**DNA-directed RNA polymerase II subunit RPB3 (B7Z6D1), Homo sapiens**

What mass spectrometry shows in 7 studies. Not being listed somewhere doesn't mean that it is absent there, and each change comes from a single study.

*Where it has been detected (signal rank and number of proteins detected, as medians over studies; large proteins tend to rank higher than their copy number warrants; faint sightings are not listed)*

GAMG cells | no. 2600 of 7000 (2 studies, 2200 to 2900)
HaCaT cells | no. 3100 of 8400 (1 study)
U-87 MG cells | no. 2900 of 7400 (1 study)
craniopharyngioma | no. 2700 of 5300 (1 study)
T24 cells | no. 3200 of 5700 (1 study)
organotypic epidermis | no. 3600 of 6700 (1 study)
gingival fibroblasts (Homo sapiens with Human alphaherpesvirus 1) | no. 3600 of 5200 (1 study)

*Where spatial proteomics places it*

nucleus | HEK293 cells